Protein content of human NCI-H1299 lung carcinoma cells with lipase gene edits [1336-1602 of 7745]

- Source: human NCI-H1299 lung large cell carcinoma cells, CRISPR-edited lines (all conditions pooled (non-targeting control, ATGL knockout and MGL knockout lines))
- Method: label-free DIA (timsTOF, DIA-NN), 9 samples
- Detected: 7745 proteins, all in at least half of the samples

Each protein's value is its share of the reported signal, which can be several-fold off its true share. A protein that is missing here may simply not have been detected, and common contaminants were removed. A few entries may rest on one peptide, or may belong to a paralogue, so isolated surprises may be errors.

ABCF3: 0.013%; NDUFV1: 0.013%; LONP1: 0.013%; DCTN1: 0.013%; GDI1: 0.013%; GYG1: 0.013%; CAVIN1: 0.013%; SUCLG1: 0.013%.
DENND5B: 0.013%; LAS1L: 0.013%; COMT: 0.013%; SLC25A6: 0.013%; SF3A2: 0.013%; PPP4C: 0.013%; CBX3: 0.013%; CSTF3: 0.013%.
FKBP1A: 0.013%; PDCD10: 0.013%; IGF2BP2: 0.013%; PTCD3: 0.013%; TGFB1: 0.013%; SART1: 0.013%; NUDT1: 0.013%; NSA2: 0.013%.
DFFA: 0.013%; H1-10: 0.013%; DDX18: 0.013%; NUCB2: 0.013%; NAXE: 0.013%; GTF2F1: 0.013%; SLC25A4: 0.013%; AASDHPPT: 0.013%.
RPS29: 0.013%; NAP1L4: 0.013%; VPS35: 0.013%; CHMP1A: 0.013%; EXOSC10: 0.013%; MTAP: 0.013%; PPP1R7: 0.013%; SPC25: 0.013%.
SEC23IP: 0.013%; TSPYL5: 0.013%; CRK: 0.013%; DARS2: 0.013%; PSPC1: 0.013%; ATP1B3: 0.013%; TPR: 0.013%; SMCHD1: 0.013%.
CCNB1: 0.013%; POFUT1: 0.013%; GAR1: 0.013%; GRWD1: 0.013%; RPRD1B: 0.013%; NUP54: 0.013%; NOP16: 0.013%; EML4: 0.013%.
PPIL1: 0.013%; DNAAF5: 0.013%; CDK6: 0.013%; CUL3: 0.013%; PBDC1: 0.013%; PLD3: 0.013%; ALDH9A1: 0.013%; USO1: 0.013%.
HYOU1: 0.013%; CIAPIN1: 0.013%; SMCR8: 0.013%; QTRT1: 0.013%; CCAR1: 0.013%; GNL3L: 0.013%; REEP5: 0.013%; AGPS: 0.013%.
DNAJB11: 0.013%; SSR3: 0.013%; RBM25: 0.013%; MRPS6: 0.013%; ATP5PF: 0.013%; TOMM70: 0.013%; LSM1: 0.013%; NDUFB10: 0.013%.
NOC4L: 0.013%; SNRPC: 0.013%; TRMT1: 0.013%; GTF3C3: 0.013%; MTX1: 0.013%; ATP5MK: 0.012%; TOMM22: 0.012%; SNX1: 0.012%.
PON2: 0.012%; PPP1CC: 0.012%; GFUS: 0.012%; VPS29: 0.012%; AGTRAP: 0.012%; MAD2L1: 0.012%; DNAJC2: 0.012%; ZMPSTE24: 0.012%.
HDAC1: 0.012%; ZFAND1: 0.012%; ANP32E: 0.012%; TMED5: 0.012%; ERCC6L: 0.012%; CLPTM1: 0.012%; CDCA7: 0.012%; SEPTIN10: 0.012%.
PDLIM5: 0.012%; CHMP4B: 0.012%; SPR: 0.012%; TUBG1: 0.012%; IK: 0.012%; SPC24: 0.012%; PDS5A: 0.012%; PTMA: 0.012%.
GTSF1: 0.012%; NDUFA9: 0.012%; KRR1: 0.012%; TSN: 0.012%; ANAPC4: 0.012%; UMPS: 0.012%; AP2A1: 0.012%; SUPT6H: 0.012%.
YRDC: 0.012%; FARSA: 0.012%; NUP88: 0.012%; BUD31: 0.012%; SART3: 0.012%; ALDH3A2: 0.012%; PRPF4: 0.012%; FLII: 0.012%.
EIF2B5: 0.012%; POP1: 0.012%; NECAP1: 0.012%; DIAPH1: 0.012%; ACADVL: 0.012%; PPP2R5D: 0.012%; VCPIP1: 0.012%; CHLSN: 0.012%.
UBFD1: 0.012%; HACD3: 0.012%; BTF3L4: 0.012%; NFU1: 0.012%; ATP6V1E1: 0.012%; UTP4: 0.012%; NFKB2: 0.012%; TMEM167A: 0.012%.
TPMT: 0.012%; DAP3: 0.012%; FKBP8: 0.012%; PSAP: 0.012%; COPS3: 0.012%; MCCC2: 0.012%; ARHGEF2: 0.012%; CLIC4: 0.012%.
CFL2: 0.012%; MRPL41: 0.012%; USP39: 0.012%; CCDC47: 0.012%; DDX50: 0.012%; GCLM: 0.012%; ERLIN1: 0.012%; AP1S1: 0.012%.
CDK2: 0.012%; MRPS33: 0.012%; CAV1: 0.012%; RPAP3: 0.012%; SEC22B: 0.012%; CDCA8: 0.012%; ERO1A: 0.012%; UBL5: 0.012%.
DNAJA3: 0.012%; CNOT1: 0.012%; DPP3: 0.012%; UBAP2L: 0.012%; RHEB: 0.012%; PPID: 0.012%; WBP11: 0.012%; SF3B5: 0.012%.
MAP2K2: 0.012%; ENOPH1: 0.012%; TBCC: 0.012%; IL13RA2: 0.012%; SON: 0.012%; NDC80: 0.012%; EPS15L1: 0.012%; TGM2: 0.012%.
SOD2: 0.012%; DBNL: 0.012%; POLR2L: 0.012%; ECHDC1: 0.012%; IER3IP1: 0.012%; DHX30: 0.012%; EXOSC7: 0.012%; DDRGK1: 0.011%.
RAB31: 0.011%; SDHA: 0.011%; CPSF7: 0.011%; AP3B1: 0.011%; LZIC: 0.011%; SPAG9: 0.011%; SRP72: 0.011%; AK4: 0.011%.
HDLBP: 0.011%; PDRG1: 0.011%; EMD: 0.011%; ZCCHC8: 0.011%; MYEF2: 0.011%; HSD17B12: 0.011%; SPCS3: 0.011%; U2SURP: 0.011%.
NOC2L: 0.011%; EHD4: 0.011%; TWF2: 0.011%; XAB2: 0.011%; TMSB10: 0.011%; PNO1: 0.011%; PPP2R5C: 0.011%; NDUFAF4: 0.011%.
VKORC1L1: 0.011%; LIN28B: 0.011%; EXOSC1: 0.011%; PUS7: 0.011%; TM9SF4: 0.011%; VPS25: 0.011%; COPS2: 0.011%; BLMH: 0.011%.
SYNGR2: 0.011%; POLR1D: 0.011%; COPS8: 0.011%; PDCL3: 0.011%; SLC15A4: 0.011%; NUP155: 0.011%; POLD1: 0.011%; EMC3: 0.011%.
MRE11: 0.011%; LSG1: 0.011%; MANSC4: 0.011%; PMPCB: 0.011%; UXT: 0.011%; GNL2: 0.011%; AK3: 0.011%; HLA-A: 0.011%.
METTL1: 0.011%; ATP6V1A: 0.011%; SLC4A1AP: 0.011%; CASP3: 0.011%; EBP: 0.011%; LSM6: 0.011%; MRPS27: 0.011%; CDC20: 0.011%.
TARDBP: 0.011%; EXOSC5: 0.011%; RACGAP1: 0.011%; DDX42: 0.011%; PPP1R13L: 0.011%; SMC3: 0.011%; PDLIM1: 0.011%; CSNK2B: 0.011%.
DNAJB6: 0.011%; KIF11: 0.011%; STOM: 0.011%; FIP1L1: 0.011%; WNK1: 0.011%; DIMT1: 0.011%; GNA11: 0.011%; PPP4R3A: 0.011%.
ACACA: 0.011%; TBC1D15: 0.011%; GFPT1: 0.011%.